**SQSTM1/p62 co-immunoprecipitation versus control IgG in bafilomycin A1-treated tetrasomy 5 human HCT116 cells**

HCT116 colon carcinoma cells with two extra copies of chromosome 5 were treated with bafilomycin A1. This lysosomal V-ATPase inhibitor halts autophagic degradation so that p62 and its cargo accumulate. p62 was immunoprecipitated and compared with a non-specific mouse IgG pull-down.

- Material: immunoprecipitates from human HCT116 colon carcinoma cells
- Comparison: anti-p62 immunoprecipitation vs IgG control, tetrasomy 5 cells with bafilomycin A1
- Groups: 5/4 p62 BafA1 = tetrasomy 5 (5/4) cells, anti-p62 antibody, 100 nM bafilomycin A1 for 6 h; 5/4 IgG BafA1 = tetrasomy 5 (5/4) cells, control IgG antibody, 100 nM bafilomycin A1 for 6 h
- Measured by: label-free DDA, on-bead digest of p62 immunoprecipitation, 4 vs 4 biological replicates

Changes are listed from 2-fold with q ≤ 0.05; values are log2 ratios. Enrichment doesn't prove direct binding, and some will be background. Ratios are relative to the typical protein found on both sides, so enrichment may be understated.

Of 621 proteins tested, 66 were enriched.

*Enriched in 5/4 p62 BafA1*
- SQSTM1 – Sequestosome-1 | +7.6, 4/4 agree
- NIPSNAP2 – Protein NipSnap homolog 2 | +6.2, 4/4 agree
- ALDOA – Fructose-bisphosphate aldolase A | +2.4, 4/4 agree
- CHCHD3 – MICOS complex subunit MIC19 | +2.1, 4/4 agree
- IMMT – MICOS complex subunit MIC60 | +2.1, 4/4 agree
- CD44 – CD44 antigen | +2.0, 4/4 agree
- GAPDH – Glyceraldehyde-3-phosphate dehydrogenase | +2.0, 4/4 agree
- GPC1 – Glypican-1 | +2.0, 4/4 agree
- HADHA – Trifunctional enzyme subunit alpha, mitochondrial | +1.8, 4/4 agree
- RPS27A – Ubiquitin-ribosomal protein eS31 fusion protein | +1.3, 4/4 agree
- HADHB – Trifunctional enzyme subunit beta, mitochondrial | +1.3, 4/4 agree
- SCD – Stearoyl-CoA desaturase | +1.3, 3/3 agree
- ATP1A1 – Sodium/potassium-transporting ATPase subunit alpha-1 | +1.2, 4/4 agree
- SFXN1 – Sideroflexin-1 | +1.2, 4/4 agree
- DEK – Protein DEK | +1.2, 4/4 agree
- RPS29 – Small ribosomal subunit protein uS14 | +1.1, 4/4 agree
- HSPB1 – Heat shock protein beta-1 | +1.1, 4/4 agree
- SLC25A3 – Solute carrier family 25 member 3 | +1.1, 4/4 agree
- SLC25A6 – ADP/ATP translocase 3 | +1.0, 4/4 agree

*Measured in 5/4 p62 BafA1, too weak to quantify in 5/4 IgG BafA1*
- NIPSNAP1 – Protein NipSnap homolog 1 | 4/4 replicates
- TRIM21 – E3 ubiquitin-protein ligase TRIM21 | 4/4 replicates
- SLC25A10 – Mitochondrial dicarboxylate carrier | 4/4 replicates
- RPL29 – Large ribosomal subunit protein eL29 | 4/4 replicates
- TMEM160 – Transmembrane protein 160 | 4/4 replicates
- MVP – Major vault protein | 4/4 replicates
- NBR1 – Next to BRCA1 gene 1 protein | 4/4 replicates
- MRPL32 – Large ribosomal subunit protein bL32m | 4/4 replicates
- MRPL15 – Large ribosomal subunit protein uL15m | 4/4 replicates
- MRPL13 – Large ribosomal subunit protein uL13m | 4/4 replicates
- CTSB – Cathepsin B | 4/4 replicates
- CTSZ – Cathepsin Z | 4/4 replicates
- MRPL22 – Large ribosomal subunit protein uL22m | 4/4 replicates
- MRPL58 – Large ribosomal subunit protein mL62 | 4/4 replicates
- MRPL37 – Large ribosomal subunit protein mL37 | 4/4 replicates
- KEAP1 – Kelch-like ECH-associated protein 1 | 4/4 replicates
- DR1 – Protein Dr1 | 4/4 replicates
- TAX1BP1 – Tax1-binding protein 1 | 4/4 replicates
- MRPL38 – Large ribosomal subunit protein mL38 | 4/4 replicates
- MRPS18A – Large ribosomal subunit protein mL66 | 4/4 replicates
- DYNLL1 – Dynein light chain 1, cytoplasmic | 4/4 replicates
- MRPL49 – Large ribosomal subunit protein mL49 | 4/4 replicates
- SSR4 – Translocon-associated protein subunit delta | 4/4 replicates
- MRPL53 – Large ribosomal subunit protein mL53 | 4/4 replicates
- MRPL4 – Large ribosomal subunit protein uL4m | 4/4 replicates
- MRPL43 – Large ribosomal subunit protein mL43 | 4/4 replicates
- SPINT2 – Kunitz-type protease inhibitor 2 | 4/4 replicates
- MRPL46 – Large ribosomal subunit protein mL46 | 4/4 replicates
- MRPL50 – Large ribosomal subunit protein mL50 | 4/4 replicates
- MRPL3 – Large ribosomal subunit protein uL3m | 4/4 replicates
- MRPL21 – Large ribosomal subunit protein bL21m | 4/4 replicates
- NCOA4 – Nuclear receptor coactivator 4 | 4/4 replicates
- MRPL1 – Large ribosomal subunit protein uL1m | 4/4 replicates
- GNB2/GNB4 – Guanine nucleotide-binding protein G(I)/G(S)/G(T) subunit beta-2 | 4/4 replicates
- MRPL24 – Large ribosomal subunit protein uL24m | 4/4 replicates
- MRPL16 – Large ribosomal subunit protein uL16m | 4/4 replicates
- CAD – Multifunctional protein CAD | 4/4 replicates
- NFATC1 – Nuclear factor of activated T-cells, cytoplasmic 1 | 4/4 replicates
- GPC4 – Glypican-4 | 4/4 replicates
- SEPTIN7 – Septin-7 | 4/4 replicates
- NDUFA6 – NADH dehydrogenase [ubiquinone] 1 alpha subcomplex subunit 6 | 4/4 replicates
- SMC2 – Structural maintenance of chromosomes protein 2 | 4/4 replicates
- MRPL48 – Large ribosomal subunit protein mL48 | 4/4 replicates
- PEX11B – Peroxisomal membrane protein 11B | 4/4 replicates
- TMEM33 – Transmembrane protein 33 | 4/4 replicates
- PHF21A – PHD finger protein 21A | 4/4 replicates
- SMARCD2 – SWI/SNF-related matrix-associated actin-dependent regulator of chromatin subfamily D member 2 | 4/4 replicates

MICOS subunits CHCHD3 and IMMT, HADHA and HADHB, and mitochondrial carriers SLC25A3 and SLC25A6 are enriched, and several mitoribosomal large-subunit proteins were detected only with the p62 antibody. The autophagy receptor NBR1 and the lysosomal proteases cathepsin B and Z also appear only in the p62 pull-down.